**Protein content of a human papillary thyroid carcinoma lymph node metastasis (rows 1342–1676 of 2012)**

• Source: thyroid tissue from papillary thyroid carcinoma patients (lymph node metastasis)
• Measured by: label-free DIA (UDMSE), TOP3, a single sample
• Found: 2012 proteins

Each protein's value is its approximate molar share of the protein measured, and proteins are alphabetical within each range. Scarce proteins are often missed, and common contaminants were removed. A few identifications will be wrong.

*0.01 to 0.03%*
Golgi resident protein GCP60 (ACBD3) [Q9H3P7]; Beta-centractin (ACTR1B) [P42025]; ADP-ribosylhydrolase ARH3 (ADPRS) [Q9NX46]; Succinate-semialdehyde dehydrogenase, mitochondrial (ALDH5A1) [P51649]; Rabankyrin-5 (ANKFY1) [Q9P2R3]; AP-2 complex subunit alpha-2 (AP2A2) [O94973]; MICOS complex subunit MIC26 (APOO) [Q9BUR5]; ADP-ribosylation factor-like protein 8A (ARL8A) [Q96BM9]; Sodium/potassium-transporting ATPase subunit alpha-2 (ATP1A2) [P50993]; Sarcoplasmic/endoplasmic reticulum calcium ATPase 2 (ATP2A2) [P16615]; ATPase inhibitor, mitochondrial (ATP5IF1) [Q9UII2]; V-type proton ATPase subunit G 1 (ATP6V1G1) [O75348]; Bleomycin hydrolase (BLMH) [Q13867]; Complement component C7 (C7) [P10643]; Complement component C8 beta chain (C8B) [P07358].
Caveolae-associated protein 3 (CAVIN3) [Q969G5]; Scavenger receptor cysteine-rich type 1 protein M130 (CD163) [Q86VB7]; CD59 glycoprotein (CD59) [P13987]; CD81 antigen (CD81) [P60033]; Cadherin-1 (CDH1) [P12830]; Liver carboxylesterase 1 (CES1) [P23141]; 2',3'-cyclic-nucleotide 3'-phosphodiesterase (CNP) [P09543]; Collagen alpha-1(XV) chain (COL15A1) [P39059]; COP9 signalosome complex subunit 6 (COPS6) [Q7L5N1]; Cytochrome c oxidase subunit 6C (COX6C) [P09669]; Ciliary rootlet coiled-coil protein 2 (CROCC2) [H7BZ55]; Lambda-crystallin homolog (CRYL1) [Q9Y2S2]; Casein kinase II subunit beta (CSNK2B) [P67870]; Cysteine and glycine-rich protein 2 (CSRP2) [Q16527]; C-terminal-binding protein 1 (CTBP1) [Q13363].
Protein CutA (CUTA) [O60888]; NADH-cytochrome b5 reductase 1 (CYB5R1) [Q9UHQ9]; Dystrophin (DMD) [P11532]; Dynein axonemal heavy chain 1 (DNAH1) [Q9P2D7]; DnaJ homolog subfamily B member 1 (DNAJB1) [P25685]; Aspartyl aminopeptidase (DNPEP) [Q9ULA0]; Dipeptidyl peptidase 2 (DPP7) [Q9UHL4]; Cytoplasmic dynein 1 light intermediate chain 2 (DYNC1LI2) [O43237]; Eukaryotic translation initiation factor 2 subunit 2 (EIF2S2) [P20042]; Eukaryotic translation initiation factor 3 subunit E (EIF3E) [P60228]; Eukaryotic translation initiation factor 3 subunit M (EIF3M) [Q7L2H7]; Eukaryotic translation initiation factor 4 gamma 1 (EIF4G1) [Q04637]; Eukaryotic translation initiation factor 5 (EIF5) [P55010]; Elongin-B (ELOB) [Q15370]; Endoplasmic reticulum aminopeptidase 1 (ERAP1) [Q9NZ08].
Erlin-1 (ERLIN1) [O75477]; Fatty acid-binding protein, heart (FABP3) [P05413]; Phenylalanine--tRNA ligase beta subunit (FARSB) [Q9NSD9]; Fibulin-2 (FBLN2) [P98095]; Fibrillin-1 (FBN1) [P35555]; Fermitin family homolog 3 (FERMT3) [Q86UX7]; Fibrous sheath-interacting protein 2 (FSIP2) [Q5CZC0]; Galactose-1-phosphate uridylyltransferase (GALT) [P07902]; H/ACA ribonucleoprotein complex subunit 1 (GAR1) [Q9NY12]; Trifunctional purine biosynthetic protein adenosine-3 (GART) [P22102]; Glutamine amidotransferase-like class 1 domain-containing protein 1 (GATD1) [Q8NB37]; GTP cyclohydrolase 1 feedback regulatory protein (GCHFR) [P30047]; Beta-galactosidase (GLB1) [P16278]; Glucosamine-6-phosphate deaminase 1 (GNPDA1) [P46926]; Golgin subfamily A member 4 (GOLGA4) [Q13439].
Eukaryotic peptide chain release factor GTP-binding subunit ERF3A (GSPT1) [P15170]; Glutathione S-transferase theta-1 (GSTT1) [P30711]; GDH/6PGL endoplasmic bifunctional protein (H6PD) [O95479]; Histidine--tRNA ligase, cytoplasmic (HARS1) [P12081]; Hematopoietic lineage cell-specific protein (HCLS1) [P14317]; Haloacid dehalogenase-like hydrolase domain-containing protein 2 (HDHD2) [Q9H0R4]; Heterogeneous nuclear ribonucleoprotein C-like 1 (HNRNPCL1) [O60812]; Haptoglobin-related protein (HPR) [P00739]; Isoleucine--tRNA ligase, mitochondrial (IARS2) [Q9NSE4]; Immunoglobulin kappa variable 1-6 (IGKV1-6) [A0A0C4DH72]; Inositol monophosphatase 1 (IMPA1) [P29218]; Immunoglobulin J chain (JCHAIN) [P01591]; Lysosome-associated membrane glycoprotein 2 (LAMP2) [P13473]; Ragulator complex protein LAMTOR2 (LAMTOR2) [Q9Y2Q5]; LIM and senescent cell antigen-like-containing domain protein 1 (LIMS1) [P48059].
Leucine-rich repeat-containing protein 59 (LRRC59) [Q96AG4]; Leucine-rich repeat flightless-interacting protein 1 (LRRFIP1) [Q32MZ4]; Acyl-protein thioesterase 2 (LYPLA2) [O95372]; Protein mago nashi homolog (MAGOH) [P61326]; Methionine--tRNA ligase, cytoplasmic (MARS1) [P56192]; Malignant T-cell-amplified sequence 1 (MCTS1) [Q9ULC4]; NAD-dependent malic enzyme, mitochondrial (ME2) [P23368]; Microfibrillar-associated protein 5 (MFAP5) [Q13361]; Lactadherin (MFGE8) [Q08431]; Myeloid cell nuclear differentiation antigen (MNDA) [P41218]; Mannosyl-oligosaccharide glucosidase (MOGS) [Q13724]; Myeloid-derived growth factor (MYDGF) [Q969H8]; Myoferlin (MYOF) [Q9NZM1]; NADH dehydrogenase [ubiquinone] 1 alpha subcomplex subunit 11 (NDUFA11) [Q86Y39]; NADH dehydrogenase [ubiquinone] 1 alpha subcomplex subunit 13 (NDUFA13) [Q9P0J0].
NADH dehydrogenase [ubiquinone] 1 beta subcomplex subunit 10 (NDUFB10) [O96000]; Nucleoside diphosphate kinase 3 (NME3) [Q13232]; Nucleolar protein 56 (NOP56) [O00567]; NAD(P)H dehydrogenase [quinone] 1 (NQO1) [P15559]; Ribosyldihydronicotinamide dehydrogenase [quinone] (NQO2) [P16083]; Vesicle-fusing ATPase (NSF) [P46459]; Nuclear migration protein nudC (NUDC) [Q9Y266]; Serine/threonine-protein kinase OSR1 (OXSR1) [O95747]; Polyadenylate-binding protein 4 (PABPC4) [Q13310]; Bifunctional phosphoribosylaminoimidazole carboxylase/phosphoribosylaminoimidazole succinocarboxamide synthetase (PAICS) [P22234]; Propionyl-CoA carboxylase alpha chain, mitochondrial (PCCA) [P05165]; Phosphoenolpyruvate carboxykinase [GTP], mitochondrial (PCK2) [Q16822]; Myomegalin (PDE4DIP) [Q5VU43]; PDZ and LIM domain protein 7 (PDLIM7) [Q9NR12]; ATP-dependent 6-phosphofructokinase, muscle type (PFKM) [P08237].
Phosphatidylinositol transfer protein alpha isoform (PITPNA) [Q00169]; Phospholipase A-2-activating protein (PLAA) [Q9Y263]; Pleckstrin (PLEK) [P08567]; Peptidyl-prolyl cis-trans isomerase-like 1 (PPIL1) [Q9Y3C6]; Protein phosphatase inhibitor 2 (PPP1R2) [P41236]; Serine/threonine-protein phosphatase 2A 55 kDa regulatory subunit B alpha isoform (PPP2R2A) [P63151]; Serine/threonine-protein phosphatase 2A 55 kDa regulatory subunit B delta isoform (PPP2R2D) [Q66LE6]; Protein kinase C delta type (PRKCD) [Q05655]; Ribose-phosphate pyrophosphokinase 1 (PRPS1) [P60891]; Peroxiredoxin-like 2A (PRXL2A) [Q9BRX8]; Proteasome subunit beta type-7 (PSMB7) [Q99436]; 26S proteasome non-ATPase regulatory subunit 14 (PSMD14) [O00487]; 26S proteasome non-ATPase regulatory subunit 5 (PSMD5) [Q16401]; Receptor-type tyrosine-protein phosphatase S (PTPRS) [Q13332]; Glycogen phosphorylase, liver form (PYGL) [P06737].
Queuosine 5'-phosphate N-glycosylase/hydrolase (QNG1) [Q5T6V5]; RNA-binding protein 47 (RBM47) [A0AV96]; Retinol-binding protein 1 (RBP1) [P09455]; ATP-dependent DNA helicase Q1 (RECQL) [P46063]; Regucalcin (RGN) [Q15493]; Replication protein A 14 kDa subunit (RPA3) [P35244]; Large ribosomal subunit protein eL38 (RPL38) [P63173]; Protein S100-A16 (S100A16) [Q96FQ6]; Specifically androgen-regulated gene protein (SARG) [Q9BW04]; Lysosome membrane protein 2 (SCARB2) [Q14108]; Protein transport protein Sec24C (SEC24C) [P53992]; Kallistatin (SERPINA4) [P29622]; Small glutamine-rich tetratricopeptide repeat-containing protein alpha (SGTA) [O43765]; Endophilin-A2 (SH3GL1) [Q99961]; Mitochondrial 2-oxoglutarate/malate carrier protein (SLC25A11) [Q02978].
Mitochondrial adenyl nucleotide antiporter SLC25A24 (SLC25A24) [Q6NUK1]; Small nuclear ribonucleoprotein F (SNRPF) [P62306]; Sorting nexin-9 (SNX9) [Q9Y5X1]; Sorbin and SH3 domain-containing protein 2 (SORBS2) [O94875]; Signal peptidase complex subunit 3 (SPCS3) [P61009]; Signal recognition particle subunit SRP68 (SRP68) [Q9UHB9]; Stromal interaction molecule 1 (STIM1) [Q13586]; Stimulator of interferon genes protein (STING1) [Q86WV6]; Serine/threonine-protein kinase 24 (STK24) [Q9Y6E0]; Stathmin (STMN1) [P16949]; Succinate--CoA ligase [ADP-forming] subunit beta, mitochondrial (SUCLA2) [Q9P2R7]; Threonine--tRNA ligase 1, cytoplasmic (TARS1) [P26639]; F-box-like/WD repeat-containing protein TBL1XR1 (TBL1XR1) [Q9BZK7]; Transforming growth factor beta-1-induced transcript 1 protein (TGFB1I1) [O43294]; Thrombospondin-1 (THBS1) [P07996].
Thymocyte nuclear protein 1 (THYN1) [Q9P016]; Transmembrane protein 43 (TMEM43) [Q9BTV4]; Transportin-1 (TNPO1) [Q92973]; Mitochondrial import receptor subunit TOM22 homolog (TOMM22) [Q9NS69]; Mitochondrial import receptor subunit TOM40 homolog (TOMM40) [O96008]; Thiopurine S-methyltransferase (TPMT) [P51580]; Tubulin-like protein alpha-4B (TUBA4B) [Q9H853]; Twinfilin-2 (TWF2) [Q6IBS0]; Thioredoxin, mitochondrial (TXN2) [Q99757]; Thioredoxin domain-containing protein 12 (TXNDC12) [O95881]; SUMO-activating enzyme subunit 2 (UBA2) [Q9UBT2]; NEDD8-conjugating enzyme Ubc12 (UBE2M) [P61081]; Ubiquitin-conjugating enzyme E2 variant 2 (UBE2V2) [Q15819]; Ubiquilin-1 (UBQLN1) [Q9UMX0]; E3 UFM1-protein ligase 1 (UFL1) [O94874].
UDP-glucose 6-dehydrogenase (UGDH) [O60701]; Xaa-Pro aminopeptidase 1 (XPNPEP1) [Q9NQW7]; Y-box-binding protein 3 (YBX3) [P16989]; Zinc finger CCHC domain-containing protein 12 (ZCCHC12) [Q6PEW1].

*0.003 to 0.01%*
ATP-binding cassette sub-family E member 1 (ABCE1) [P61221]; Medium-chain specific acyl-CoA dehydrogenase, mitochondrial (ACADM) [P11310]; Acyl-coenzyme A thioesterase 13 (ACOT13) [Q9NPJ3]; Acyl-coenzyme A thioesterase 2, mitochondrial (ACOT2) [P49753]; Peroxisomal acyl-coenzyme A oxidase 1 (ACOX1) [Q15067]; Medium-chain acyl-CoA ligase ACSF2, mitochondrial (ACSF2) [Q96CM8]; Activator of 90 kDa heat shock protein ATPase homolog 1 (AHSA1) [O95433]; A-kinase anchor protein 12 (AKAP12) [Q02952]; Polyunsaturated fatty acid 5-lipoxygenase (ALOX5) [P09917]; Ankyrin-3 (ANK3) [Q12955]; Annexin A9 (ANXA9) [O76027]; Arf-GAP with Rho-GAP domain, ANK repeat and PH domain-containing protein 1 (ARAP1) [Q96P48]; ADP-ribosylation factor 4 (ARF4) [P18085]; ADP-ribosylation factor-like protein 3 (ARL3) [P36405]; Copper transport protein ATOX1 (ATOX1) [O00244].
V-type proton ATPase subunit C 1 (ATP6V1C1) [P21283]; 2-oxoisovalerate dehydrogenase subunit alpha, mitochondrial (BCKDHA) [P12694]; Complement C1s subcomponent (C1S) [P09871]; Carbonic anhydrase 3 (CA3) [P07451]; Calcyclin-binding protein (CACYBP) [Q9HB71]; PAT complex subunit CCDC47 (CCDC47) [Q96A33]; CD5 antigen-like (CD5L) [O43866]; Cell division cycle 5-like protein (CDC5L) [Q99459]; Carboxymethylenebutenolidase homolog (CMBL) [Q96DG6]; Collagen alpha-1(V) chain (COL5A1) [P20908]; Carboxypeptidase E (CPE) [P16870]; Serine/threonine-protein phosphatase CPPED1 (CPPED1) [Q9BRF8]; Cysteine-rich protein 1 (CRIP1) [P50238]; Tyrosine-protein kinase CSK (CSK) [P41240]; Procathepsin L (CTSL) [P07711].
Cathepsin S (CTSS) [P25774]; m7GpppX diphosphatase (DCPS) [Q96C86]; DCN1-like protein 1 (DCUN1D1) [Q96GG9]; L-xylulose reductase (DCXR) [Q7Z4W1]; DDRGK domain-containing protein 1 (DDRGK1) [Q96HY6]; Density-regulated protein (DENR) [O43583]; Dehydrogenase/reductase SDR family member 1 (DHRS1) [Q96LJ7]; Dehydrogenase/reductase SDR family member 7 (DHRS7) [Q9Y394]; DmX-like protein 2 (DMXL2) [Q8TDJ6]; Dynein axonemal heavy chain 10 (DNAH10) [Q8IVF4]; Zinc finger protein ubi-d4 (DPF2) [Q92785]; Dual oxidase 2 (DUOX2) [Q9NRD8]; Cytoplasmic dynein 1 light intermediate chain 1 (DYNC1LI1) [Q9Y6G9]; Extracellular matrix protein 1 (ECM1) [Q16610]; Early endosome antigen 1 (EEA1) [Q15075].
Eukaryotic translation elongation factor 1 epsilon-1 (EEF1E1) [O43324]; Eukaryotic translation initiation factor 3 subunit G (EIF3G) [O75821]; Neutrophil elastase (ELANE) [P08246]; ER membrane protein complex subunit 2 (EMC2) [Q15006]; Band 4.1-like protein 2 (EPB41L2) [O43491]; Endoplasmic reticulum-Golgi intermediate compartment protein 1 (ERGIC1) [Q969X5]; Oxaloacetate tautomerase FAHD1, mitochondrial (FAHD1) [Q6P587]; Farnesyl pyrophosphate synthase (FDPS) [P14324]; Far upstream element-binding protein 3 (FUBP3) [Q96I24]; Galactokinase (GALK1) [P51570]; 1,4-alpha-glucan-branching enzyme (GBE1) [Q04446]; Guanylate-binding protein 1 (GBP1) [P32455]; Grancalcin (GCA) [P28676]; GDP-mannose 4,6 dehydratase (GMDS) [O60547]; Glutathione S-transferase Mu 2 (GSTM2) [P28161].
Hepatoma-derived growth factor-related protein 3 (HDGFL3) [Q9Y3E1]; Histamine N-methyltransferase (HNMT) [P50135]; Heterogeneous nuclear ribonucleoprotein L-like (HNRNPLL) [Q8WVV9]; Hippocalcin-like protein 1 (HPCAL1) [P37235]; E3 ubiquitin-protein ligase HUWE1 (HUWE1) [Q7Z6Z7]; Cation-independent mannose-6-phosphate receptor (IGF2R) [P11717]; Insulin-like growth factor-binding protein 7 (IGFBP7) [Q16270]; Ras GTPase-activating-like protein IQGAP2 (IQGAP2) [Q13576]; Isochorismatase domain-containing protein 1 (ISOC1) [Q96CN7]; Isochorismatase domain-containing protein 2 (ISOC2) [Q96AB3]; Integrin alpha-V (ITGAV) [P06756]; Integrin beta-2 (ITGB2) [P05107]; Inositol 1,4,5-trisphosphate-gated calcium channel ITPR2 (ITPR2) [Q14571]; BTB/POZ domain-containing protein KCTD9 (KCTD9) [Q7L273]; Sickle tail protein homolog (KIAA1217) [Q5T5P2].
Kinesin-like protein KIF27 (KIF27) [Q86VH2]; Kynurenine--oxoglutarate transaminase 3 (KYAT3) [Q6YP21]; Ragulator complex protein LAMTOR3 (LAMTOR3) [Q9UHA4]; Lipopolysaccharide-binding protein (LBP) [P18428]; Galectin-9 (LGALS9) [O00182]; LIM and cysteine-rich domains protein 1 (LMCD1) [Q9NZU5]; Lon protease homolog, mitochondrial (LONP1) [P36776]; U6 snRNA-associated Sm-like protein LSm3 (LSM3) [P62310]; Latent-transforming growth factor beta-binding protein 4 (LTBP4) [Q8N2S1]; Acyl-protein thioesterase 1 (LYPLA1) [O75608]; Amine oxidase [flavin-containing] B (MAOB) [P27338]; Microtubule-associated protein 1S (MAP1S) [Q66K74]; Methionine adenosyltransferase 2 subunit beta (MAT2B) [Q9NZL9]; 3-mercaptopyruvate sulfurtransferase (MPST) [P25325]; Protein LYRIC (MTDH) [Q86UE4].
Myosin-13 (MYH13) [Q9UKX3]; Unconventional myosin-Ie (MYO1E) [Q12965]; NEDD8-activating enzyme E1 regulatory subunit (NAE1) [Q13564]; Nuclear autoantigenic sperm protein (NASP) [P49321]; Putative neutrophil cytosol factor 1C (NCF1C) [A8MVU1]; NADH dehydrogenase [ubiquinone] 1 beta subcomplex subunit 4 (NDUFB4) [O95168]; NADH dehydrogenase [ubiquinone] iron-sulfur protein 2, mitochondrial (NDUFS2) [O75306]; NADH dehydrogenase [ubiquinone] iron-sulfur protein 5 (NDUFS5) [O43920]; NADH dehydrogenase [ubiquinone] iron-sulfur protein 7, mitochondrial (NDUFS7) [O75251]; NADH dehydrogenase [ubiquinone] flavoprotein 2, mitochondrial (NDUFV2) [P19404]; H/ACA ribonucleoprotein complex subunit 2 (NHP2) [Q9NX24]; Protein NipSnap homolog 3A (NIPSNAP3A) [Q9UFN0]; Deaminated glutathione amidase (NIT1) [Q86X76]; Nicotinamide N-methyltransferase (NNMT) [P40261]; NAD(P) transhydrogenase, mitochondrial (NNT) [Q13423].
5'(3')-deoxyribonucleotidase, cytosolic type (NT5C) [Q8TCD5]; Succinyl-CoA:3-ketoacid coenzyme A transferase 1, mitochondrial (OXCT1) [P55809]; Protein mono-ADP-ribosyltransferase PARP4 (PARP4) [Q9UKK3]; Propionyl-CoA carboxylase beta chain, mitochondrial (PCCB) [P05166]; N-acetylmuramoyl-L-alanine amidase (PGLYRP2) [Q96PD5]; Membrane-associated progesterone receptor component 1 (PGRMC1) [O00264]; Phosphatidylinositol 4,5-bisphosphate 3-kinase catalytic subunit gamma isoform (PIK3CG) [P48736]; PITH domain-containing protein 1 (PITHD1) [Q9GZP4]; Interferon-inducible double-stranded RNA-dependent protein kinase activator A (PRKRA) [O75569]; Phosphoribosyl pyrophosphate synthase-associated protein 2 (PRPSAP2) [O60256]; 26S proteasome non-ATPase regulatory subunit 6 (PSMD6) [Q15008]; 26S proteasome non-ATPase regulatory subunit 9 (PSMD9) [O00233]; Glutamine--tRNA ligase (QARS1) [P47897]; Ras-related protein Rab-10 (RAB10) [P61026]; Ras-related protein Rab-11A (RAB11A) [P62491].
UV excision repair protein RAD23 homolog A (RAD23A) [P54725]; Histone-binding protein RBBP7 (RBBP7) [Q16576]; RNA-binding protein 39 (RBM39) [Q14498]; Protein RCC2 (RCC2) [Q9P258]; Rho-related GTP-binding protein RhoG (RHOG) [P84095]; Ribosomal protein S6 kinase alpha-3 (RPS6KA3) [P51812]; Ribonucleoside-diphosphate reductase subunit M2 B (RRM2B) [Q7LG56]; RUN and FYVE domain-containing protein 1 (RUFY1) [Q96T51]; Histone deacetylase complex subunit SAP18 (SAP18) [O00422]; Sciellin (SCEL) [O95171]; Septin-6 (SEPTIN6) [Q14141]; Thyroxine-binding globulin (SERPINA7) [P05543]; Endophilin-B1 (SH3GLB1) [Q9Y371]; Electrogenic aspartate/glutamate antiporter SLC25A12, mitochondrial (SLC25A12) [O75746]; ADP/ATP translocase 1 (SLC25A4) [P12235].
SWI/SNF-related matrix-associated actin-dependent regulator of chromatin subfamily A member 5 (SMARCA5) [O60264]; Structural maintenance of chromosomes protein 3 (SMC3) [Q9UQE7]; U5 small nuclear ribonucleoprotein 40 kDa protein (SNRNP40) [Q96DI7]; SNW domain-containing protein 1 (SNW1) [Q13573]; Extracellular superoxide dismutase [Cu-Zn] (SOD3) [P08294]; Nuclear autoantigen Sp-100 (SP100) [P23497]; Signal recognition particle subunit SRP72 (SRP72) [O76094]; Signal recognition particle receptor subunit beta (SRPRB) [Q9Y5M8]; Syntaxin-12 (STX12) [Q86Y82]; Protein SGT1 homolog (SUGT1) [Q9Y2Z0]; Sulfotransferase 1A1 (SULT1A1) [P50225]; SUN domain-containing protein 2 (SUN2) [Q9UH99]; Tyrosine-protein kinase SYK (SYK) [P43405]; Tax1-binding protein 3 (TAX1BP3) [O14907]; Trans-Golgi network integral membrane protein 2 (TGOLN2) [O43493].
THUMP domain-containing protein 1 (THUMPD1) [Q9NXG2]; Metalloproteinase inhibitor 1 (TIMP1) [P01033]; Thyroid peroxidase (TPO) [P07202]; Tubulin beta-2A chain (TUBB2A) [Q13885]; Tubulin beta 8B (TUBB8B) [A6NNZ2]; NEDD8-activating enzyme E1 catalytic subunit (UBA3) [Q8TBC4]; Ubiquilin-2 (UBQLN2) [Q9UHD9]; UBX domain-containing protein 6 (UBXN6) [Q9BZV1]; Ubiquitin carboxyl-terminal hydrolase isozyme L1 (UCHL1) [P09936]; Regulator of nonsense transcripts 1 (UPF1) [Q92900]; Cytochrome b-c1 complex subunit 8 (UQCRQ) [O14949]; Uroporphyrinogen decarboxylase (UROD) [P06132]; Ubiquitin carboxyl-terminal hydrolase 7 (USP7) [Q93009]; Vesicle-associated membrane protein-associated protein A (VAPA) [Q9P0L0]; Prefoldin subunit 3 (VBP1) [P61758].
5'-3' exoribonuclease 2 (XRN2) [Q9H0D6].